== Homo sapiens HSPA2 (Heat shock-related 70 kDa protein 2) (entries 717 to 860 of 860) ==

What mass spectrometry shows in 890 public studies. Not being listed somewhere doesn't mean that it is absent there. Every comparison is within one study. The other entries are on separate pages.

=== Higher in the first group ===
- human RPE1 cells arrested in G1 with palbociclib; palbociclib 6 days vs 2 days: 1.3-fold (n=3)
- human RPE1 cells arrested in G1 with palbociclib; palbociclib alone (enlarged) vs palbociclib plus Torin1 for 6 days: 1.7-fold (n=3)
- human SH-SY5Y neuroblastoma cells; differentiated vs undifferentiated, wild type: 1.8-fold (n=3)
- human SH-SY5Y neuroblastoma cells; retinoic acid then retinoic acid plus TPA in 3% FBS for 6 days vs undifferentiated: 1.6-fold (n=3)
- human SK-HEP-1 hepatocellular carcinoma cells; 3D culture vs 2D culture: 1.8-fold (n=4)
- skin tape strips from adults with moderate-to-severe atopic dermatitis, abrocitinib arm; abrocitinib 4 weeks vs before treatment, lesional skin: 1.6-fold (n=11)
- human SKOV3-IP1 ovarian cancer cells; 500 nM decitabine vs untreated: 1.6-fold (n=3)
- laser-microdissected grey matter of temporal cortex from human post-mortem brain; semantic dementia vs non-demented controls: 2.1-fold (n=22)
- PMA-differentiated human THP-1 macrophages; MVA infection (12 h) vs mock-infected (12 h): 1.3-fold (n=2)
- PMA-differentiated human THP-1 macrophages; MVA infection with cytosine arabinoside (12 h) vs mock-infected (12 h): 1.4-fold (n=2)

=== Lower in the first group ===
- human 22Rv1 prostate cancer cells vs human RWPE-1 benign prostate epithelial cells; 22Rv1 prostate cancer cells vs benign RWPE-1 cells, both in MEM: 4.5-fold (n=3)
- human 22Rv1 prostate cancer cells expressing CRISPRi; PTGES3 CRISPRi knockdown vs control sgRNA: 2.1-fold (n=3)
- primary normal human bronchial epithelial cells (NHBE) grown in culture; SARS-CoV-2 infection vs mock, both vehicle-treated: 1.7-fold (n=6)
- human cerebral organoids derived from stem cells; day 43 vs day 0 of differentiation: 2.2-fold (n=4)
- human cerebral organoids derived from stem cells; day 70 vs day 0 of differentiation: 2.1-fold (n=4)
- human cerebral organoids derived from stem cells; day 120 vs day 0 of differentiation: 2.1-fold (n=4)
- extracellular vesicles isolated from the interstitium of human colon tissue; colon tumour vs non-tumour mucosa: 2-fold (n=10)
- formalin-fixed paraffin-embedded tissue from colorectal cancer patients; primary colorectal cancer tumour vs normal colon tissue: 2.2-fold (n=16)
- colorectal adenocarcinoma tissue of colorectal cancer patients vs colonic mucosa of colorectal cancer patients; colorectal adenocarcinoma vs matched benign colonic mucosa: 1.7-fold (n=15)
- 10-week cortical organoids differentiated from human induced pluripotent stem cells vs human induced pluripotent stem cells (UCLiOO017-A-1 line); cortical organoids (IDMA medium) vs undifferentiated iPSCs: 17-fold (n=3)
- 10-week cortical organoids differentiated from human induced pluripotent stem cells vs human induced pluripotent stem cells (UCLiOO017-A-1 line); cortical organoids (BrainPhys medium) vs undifferentiated iPSCs: 8.6-fold (n=3)
- embryoid bodies differentiated from human H9 embryonic stem cells vs human H9 embryonic stem cells; embryoid body differentiation vs undifferentiated stem cells: 1.3-fold (n=3)
- esophageal biopsies from people; active eosinophilic esophagitis vs controls without active disease: 4.1-fold (n=15)
- microdissected parenchymal regions of pancreas from pancreatic ductal adenocarcinoma patients; neoplastic parenchyma vs histologically healthy acinar parenchyma: 1.9-fold (n=9)
- laser-microdissected epithelial cells from human fallopian tube lesions and high-grade serous carcinoma; STIL vs FOXJ1-negative epithelium: 2.4-fold (n=8)
- human Hep3B hepatoma cells with endogenous PNPLA3 (HiBiT-tagged); PNPLA3-I148M vs wild-type PNPLA3: 1.4-fold (n=8)
- human HFF-1 foreskin fibroblasts; HCMV infection (48 h) vs mock, in wild-type cells: 1.5-fold (n=4)
- human HFF-1 foreskin fibroblasts; HCMV infection (72 h) vs mock, in wild-type cells: 1.6-fold (n=4)
- human HFF-1 foreskin fibroblasts; HCMV infection (72 h) vs mock, in ZAP knockout cells: 1.6-fold (n=4)
- proliferative early-passage human IMR90 lung fibroblasts; Inflachromene (5 days) vs untreated: 3.1-fold (n=3)
- human hiPSC-derived Ngn2-induced neurons vs human hiPSCs; Ngn2-induced neurons (18 days) vs hiPSCs: 1.7-fold (n=2)
- H9 human embryonic stem cells differentiating into induced neurons by NGN2 induction; day 10 vs day 0 of neuronal differentiation: 1.6-fold (n=2)
- H9 human embryonic stem cells differentiating into induced neurons by NGN2 induction; day 12 vs day 0 of neuronal differentiation: 2-fold (n=2)
- infrarenal abdominal aorta tissue from human adults; aneurysm tissue without thrombus vs control aorta: 3.3-fold (n=5)
- laser-microdissected inner epidermis (excluding stratum corneum) of human skin biopsies; lesional vs non-lesional skin of psoriasis patients: 2.1-fold (n=8)
- laser-microdissected inner epidermis (excluding stratum corneum) of human skin biopsies; lesional psoriasis skin vs healthy control skin: 2.4-fold (n=8)
- human iPSC-derived endothelial cells vs human induced pluripotent stem cells; iPSC-derived endothelial cells (day 21) vs undifferentiated iPSCs: 4-fold (n=3)
- human induced pluripotent stem cells differentiated into keratinocytes in culture; passage 0 vs day 17 of differentiation: 2.2-fold (n=5)
- human KOLF2.1J iPSCs differentiated into neurons in culture; day 7 of neuronal differentiation vs undifferentiated iPSCs: 1.9-fold (n=5)
- human NGN3-inducible iPSC-derived neurons (NGN3m line) differentiated in culture; day 5 vs day 3 of doxycycline-induced NGN3 differentiation: 2.2-fold (n=3)
- human Ff-I01 iPSCs differentiated into hepatocyte-like cells in 2D culture; day 4 of differentiation vs day 0 iPSCs: 2-fold (n=2)
- human Ff-I01 iPSCs differentiated into hepatocyte-like cells in 2D culture; day 7 of differentiation vs day 0 iPSCs: 5.4-fold (n=3)
- human Ff-I01 iPSCs differentiated into hepatocyte-like cells in 2D culture; day 9 of differentiation vs day 0 iPSCs: 5.9-fold (n=3)
- human Ff-I01 iPSCs differentiated into hepatocyte-like cells in 2D culture; day 11 of differentiation vs day 0 iPSCs: 6.2-fold (n=3); this study has 3 more such comparisons
- human K029A melanoma cells; chronic BRAF-inhibitor resistant vs parental, both DMSO-treated: 3.2-fold (n=3)
- adjacent non-tumour kidney tissue from patients with chromophobe renal cell carcinoma; chromophobe renal cell carcinoma tumour vs adjacent healthy kidney tissue: 2.9-fold (n=10)
- human LNCaP prostate cancer cells vs human RWPE-1 benign prostate epithelial cells; LNCaP prostate cancer cells vs benign RWPE-1 cells, both in MEM: 3.1-fold (n=3)
- human LNCaP cells; compound T (48 h) vs DMSO: 2.3-fold (n=3)
- FACS-sorted green-labelled human M1B26 cells (transformed MCF10A derivative) vs FACS-sorted red-labelled human MCF10A breast epithelial cells; transformed M1B26 cells vs MCF10A cells: 2.1-fold (n=5)
- human MCF7 breast cancer cells; tamoxifen-resistant (TAMR) vs parental, both serum-starved and unstimulated: 2.5-fold (n=3)
- human MCF7 breast cancer cells; tamoxifen-resistant (TAMR) cells with 4-hydroxytamoxifen vs parental cells in normal medium: 2.7-fold (n=3)
- human MDA-MB-231 breast cancer cells; palbociclib (7 days) vs DMSO, in serum-containing medium: 1.4-fold (n=2)
- human MDA-MB-231 breast cancer cells; palbociclib (7 days) vs DMSO, serum-free medium for the last 24 h: 1.5-fold (n=3)
- human MDA-MB-231 breast cancer cells vs human MCF-10A breast epithelial cells; MDA-MB-231 triple-negative breast cancer cells vs non-tumorigenic MCF-10A cells: 2.4-fold (n=9)
- human MDA-MB-231 triple-negative breast cancer cells; radioresistant vs parental (radiosensitive): 2.1-fold (n=3)
- primary human myotubes differentiated in culture from skeletal muscle myoblasts in serum-free medium; IGF1 supplementation vs none, day 10 of differentiation: 1.6-fold (n=4)
- primary human myotubes differentiated in culture from skeletal muscle myoblasts in serum-free medium; day 10 vs day 1 of differentiation, with IGF1: 2.5-fold (n=4)
- 3D neural stem cell spheroids derived from human SBAD2 iPSCs by neural induction vs human SBAD2 induced pluripotent stem cells; day 21 neural stem cells vs day 0 iPSCs: quantified only in hiPSC D0 (n=5)
- human PC-3 prostate cancer cells; long-term zinc treatment vs untreated: 4.7-fold (n=3)
- human PC3 prostate cancer cells vs human RWPE-1 benign prostate epithelial cells; PC3 prostate cancer cells vs benign RWPE-1 cells, both in MEM: 3.9-fold (n=3)
- in vitro differentiated human SGBS adipocytes; 10 µM TBBPA vs DMSO (8 days): 2.1-fold (n=4)
- in vitro differentiated human SGBS adipocytes; 10 µM TCBPA vs DMSO (8 days): 2-fold (n=4)
- human SH-SY5Y neuroblastoma cells; heterozygous USP7 knockout vs wild type, undifferentiated: 7.5-fold (n=3)
- human SH-SY5Y neuroblastoma cells; heterozygous USP7 knockout vs wild type, differentiated: 2.2-fold (n=3)
- human SH-SY5Y neuroblastoma cells; FT671 vs DMSO, undifferentiated: 4.5-fold (n=3)
- human SH-SY5Y neuroblastoma cells; differentiation for 10 days vs undifferentiated, wild type: 2.3-fold (n=3)
- full-thickness skin biopsies from leg wounds of healthy older adults; 2 days after wounding vs 1 day after wounding: 1.7-fold (n=14)
- full-thickness skin biopsies from leg wounds of healthy older adults; 7 days after wounding vs 1 day after wounding: 2.2-fold (n=14)
- human SNU475 hepatocarcinoma cells; PRDX6 knockout vs wild type: 2.4-fold (n=4)
- human pluripotent stem cells differentiating into cerebral organoids; 8 days vs 0 min of differentiation: 1.3-fold (n=4)
- human SW620 colorectal adenocarcinoma cells vs human SW480 colorectal adenocarcinoma cells; SW620 vs SW480 cells: 1.4-fold (n=3)
- formalin-fixed paraffin-embedded testis biopsies from men with azoospermia; Sertoli cell only syndrome vs obstructive azoospermia with normal spermatogenesis: 2.4-fold (n=9)
- human THP-1 cells; Semliki Forest virus infection vs mock: 6-fold (n=4)
- human UM-Chor1 chordoma cells expressing Cas9; TBXT-inhibiting DARPin D4 vs control DARPin E3_5, both with non-targeting sgRNA: 3.4-fold (n=3)
- human UM-Chor1 chordoma cells expressing Cas9; TBXT-inhibiting DARPin D4 vs control DARPin E3_5, both with IGFBP3 knockout: 3.4-fold (n=3)
- tissue-engineered human veins; reconditioning with whole blood vs decellularized: 1.3-fold (n=15)
- human WaGa Merkel cell carcinoma cells; TA shRNA knockdown vs no knockdown, both with doxycycline for 9 days: 1.6-fold (n=3)
- human WaGa Merkel cell carcinoma cells; TA shRNA knockdown vs wild type (10 days): 1.8-fold (n=3)

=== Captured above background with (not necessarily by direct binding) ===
- anti-FLAG pull-downs from human 293 cells transfected with FLAG-AK2 vs anti-FLAG pull-downs from human 293 cells transfected with empty vector; FLAG-AK2 pull-down vs empty vector pull-down, both SDA crosslinked in cells: 8.8-fold (n=3)
- anti-HA pull-downs from human A549 cells constitutively expressing HA-tagged proteins; HA-ATL3 pull-down vs HA tag alone, mock-infected: 3.9-fold (n=4)
- anti-HA pull-downs from human A549 cells constitutively expressing HA-tagged proteins; HA-calnexin pull-down vs HA tag alone, mock-infected: 4.4-fold (n=4)
- anti-HA pull-downs from human A549 cells expressing HA-tagged viral proteins; HA-SARS-CoV-2 N pull-down vs control pull-down: 5.2-fold (n=4)
- anti-HA pull-downs from human A549 cells expressing HA-tagged viral proteins; HA-SARS-CoV-2 ORF3 pull-down vs control pull-down: 2.6-fold (n=4)
- anti-HA pull-downs from human A549 cells expressing HA-tagged viral proteins; HA-SARS-CoV ORF9b pull-down vs control pull-down: 3.4-fold (n=4)
- anti-HA pull-downs from human A549 cells expressing HA-tagged viral proteins; HA-SARS-CoV ORF3b pull-down vs control pull-down: 4.7-fold (n=4)
- anti-His pull-downs from human A549 lung carcinoma cells transfected with GFP-His-tagged constructs; NCAP-GFP-His pull-down vs GFP-His alone, both untreated: quantified only in NCAP, untreated (n=3)
- anti-V5 pull-downs from human A549 cells expressing doxycycline-induced V5-tagged proteins; V5-ATXN1 pull-down vs V5-EGFP pull-down, both after IFNα: quantified only in ATXN1 IFN (n=2)
- anti-FLAG pull-downs from human AC16 cardiomyocytes; FLAG-PLIN5 pull-down vs FLAG-β-Gal pull-down: 13-fold (n=3)
- anti-FLAG pull-downs from human AC16 cardiomyocytes; FLAG-PLIN5(Δ461-463) pull-down vs FLAG-β-Gal pull-down: 7.5-fold (n=3)
- anti-FLAG pull-downs from human BT-12 atypical teratoid rhabdoid tumor cells; 3xFLAG-AMBRA1 pull-down vs 3xFLAG alone, both with pevonedistat: 2.9-fold (n=5)
- anti-FLAG pull-downs from human BT-16 atypical teratoid rhabdoid tumor cells; 3xFLAG-AMBRA1 pull-down vs 3xFLAG alone: 2-fold (n=5)
- anti-FLAG pull-downs from human BT-16 atypical teratoid rhabdoid tumor cells; 3xFLAG-AMBRA1 pull-down vs 3xFLAG alone, both with pevonedistat: 3.2-fold (n=5)
- anti-FLAG pull-downs from human CHLA-06 atypical teratoid rhabdoid tumor cells; 3xFLAG-AMBRA1 pull-down vs 3xFLAG alone, both with pevonedistat: 3.2-fold (n=5)
- anti-FLAG pull-downs from human CHLA-266 atypical teratoid rhabdoid tumor cells; 3xFLAG-AMBRA1 pull-down vs 3xFLAG alone, both with pevonedistat: 3.4-fold (n=5)
- anti-V5 pull-downs from human COV318 ovarian cancer cells; V5-CT45 pull-down vs V5 alone: 2-fold (n=3)
- tagged-bait pull-downs from human Flp-In T-REx 293 cells; ADAR1 p150 wild-type bait vs GFP control bait, no interferon: 6.2-fold (n=2)
- tagged-bait pull-downs from human Flp-In T-REx 293 cells; ADAR1 p110 EAA mutant bait vs GFP control bait, no interferon: 4.3-fold (n=3)
- tagged-bait pull-downs from human Flp-In T-REx 293 cells; ADAR1 p150 EAA mutant bait vs GFP control bait, no interferon: 6.7-fold (n=3)
- streptavidin pull-downs from human HEK293 cells; BirA*Flag-tLT330 pull-down vs BirA*Flag alone: 190-fold (n=3)
- streptavidin pull-downs from human HEK293 cells; tLT330-BirA*Flag pull-down vs BirA*Flag alone: 4-fold (n=3)
- Strep-Tactin pull-downs from human HEK293 cells with doxycycline-induced tagged protein expression; SLC12A6 pull-down vs GFP-SH control pull-down: 17-fold (n=2)
- GFP-Trap pull-downs from human HEK293 cells overexpressing EGFP-tagged constructs; EGFP-MAST1 truncation mast27 pull-down vs EGFP alone: 18-fold (n=3)
- GFP-Trap pull-downs from human HEK293 cells overexpressing EGFP-tagged constructs; EGFP-MAST1 truncation mast116 pull-down vs EGFP alone: 15-fold (n=3)
- GFP-Trap pull-downs from human HEK293 cells overexpressing EGFP-tagged constructs; EGFP-MAST1 truncation mast168 pull-down vs EGFP alone: 17-fold (n=3)
- pull-downs from the nuclear fraction of DSP-crosslinked human HEK293-F cells; anti-CCT3 IP vs mock IgG IP, nuclear fraction: quantified only in nucleus CCT3 (n=4)
- anti-Flag pull-downs from human HEK293T cells; Flag-p62 pull-down vs empty vector pull-down: 7.9-fold (n=3)
- pull-downs from human HEK293T cells; SAD P protein wild-type pull-down vs negative control pull-down: 2.8-fold (n=3)
- pull-downs from human HEK293T cells; SAD P protein S179P mutant pull-down vs negative control pull-down: 5-fold (n=3)
- anti-GFP pull-downs from human HEK293T cells transfected with GFP constructs; BBS6-GFP pull-down vs GFP alone: quantified only in BBS6 bait (n=4)
- anti-HA pull-downs from human HT29 colorectal cancer cells with doxycycline-induced transgene; POU5F1B-HA pull-down vs GFP control: 2.5-fold (n=3)
- immunoprecipitates from human induced pluripotent stem cells; anti-G9a pull-down vs control IgG pull-down: 2.1-fold (n=3, technical repeats)
- anti-V5 pull-downs from human OVCAR5 ovarian cancer cells; V5-CT45 pull-down vs V5 alone: 2.9-fold (n=3)
- streptavidin pull-downs from patient-derived glioblastoma culture U3047MG; endocytosed biotinylated capture vs control capture, hypoxia: quantified only in Endocytosed hypoxia (n=3)
- anti-FLAG pull-downs from human SW480 colon cancer cells; Flag-Tet2CD pull-down vs empty vector pull-down: quantified only in SW480 Tet2CD (n=3, technical repeats)
- anti-FLAG pull-downs from human SW620 colon cancer cells; Flag-Tet2CD pull-down vs empty vector pull-down: quantified only in SW620 Tet2CD (n=3, technical repeats)
- BioID proximity-labelled proteins from human T-REx HEK293 cells; Env BioID vs negative control: 15-fold (n=4)

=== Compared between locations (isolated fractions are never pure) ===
- Homo sapiens; primary adipocytes vs stromal vascular fraction: 3.2-fold higher (n=7)
- Homo sapiens; blood outgrowth endothelial cells vs umbilical vein endothelial cells, both untreated: 2.2-fold lower (n=3)
- extracellular vesicles isolated by density gradient from postmortem brain tissue of individuals with Alzheimer's disease; density fraction 4 (endo-lysosomal-enriched EVs) vs fraction 1 (plasma membrane-enriched EVs): 1.6-fold lower (n=8)
- extracellular vesicles isolated by density gradient from postmortem brain tissue of individuals with Alzheimer's disease; density fraction 8 vs fraction 1: 1.8-fold lower (n=5)
- archival FFPE triple-negative breast cancer tissue, laser-microdissected cellular neighborhoods; immune-enriched vs tumor-enriched cellular neighborhood: 2.9-fold lower (n=4)
- Homo sapiens culture medium; CAF secretome vs colorectal cancer cell secretome: 1.4-fold higher (n=9)
- cortical brain tissue of healthy adult humans; isolated cerebral vessels vs bulk cortical tissue: 6-fold lower (n=4)
- Homo sapiens; embryonic stem cells vs foreskin fibroblasts: quantified only in hESCs (n=3)
- laser-microdissected epithelial cells from human fallopian tube lesions and high-grade serous carcinoma; FOXJ1-positive vs FOXJ1-negative epithelium: 2.5-fold higher (n=25)
- laser-capture microdissected formalin-fixed lung tissue from humans; fibroblastic foci vs IPF alveoli: 2.7-fold higher (n=12)
- Homo sapiens; fibroblasts vs iPSCs: 1.6-fold higher (n=3)
- Homo sapiens; foreskin fibroblasts vs H9 embryonic stem cells: 1.6-fold higher (n=3)
- Homo sapiens; foreskin fibroblasts vs HS980 embryonic stem cells: 1.4-fold lower (n=3)
- FFPE IDH-wild-type glioblastoma tissue sections; red HAVOC partition vs bulk section: 1.9-fold lower (n=3)
- FFPE IDH-wild-type glioblastoma tissue sections; yellow vs red HAVOC partition: 2.3-fold higher (n=3)
- Homo sapiens; hepatic stellate cells vs hepatocytes: 6.8-fold higher (n=3)
- Homo sapiens; HT-29 cells vs iPSCs: 7-fold lower (n=3)
- Homo sapiens; KURAMOCHI vs NIHOVCAR3 cells: 7-fold higher (n=6)
- Homo sapiens; MCF-7 vs HEK293 cells: 3.3-fold lower (n=3)
- extracellular vesicles from human MDA-MB-231 breast cancer cells; MoVes vs small EVs: 1.5-fold lower (n=3)
- Homo sapiens; stroma vs tumor epithelium: 2.1-fold higher (n=15)
- Homo sapiens; PC3 vs 22RV1 cells, both vehicle controls in full medium: 1.8-fold lower (n=2)
- Homo sapiens; RKO cells vs iPSCs: 20-fold lower (n=3)
- Homo sapiens; SCC-25 cells vs HSC-6 cells: 1.7-fold higher (n=3)
- Homo sapiens trophectoderm stem cells; extruded nanovesicles vs whole cell lysate: 2.7-fold lower (n=5)
- Homo sapiens; whole adipose tissue vs stromal vascular fraction: 3.2-fold higher (n=7)
- laser-microdissected formalin-fixed post-mortem human brain tissue; white matter vs cortex in control brain: 8.6-fold higher (n=3)

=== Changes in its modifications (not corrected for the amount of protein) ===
- S530 phosphorylation (P54652): human pluripotent stem cells differentiating into cerebral organoids; 4 days vs 0 min of differentiation: 1.3-fold higher (n=4)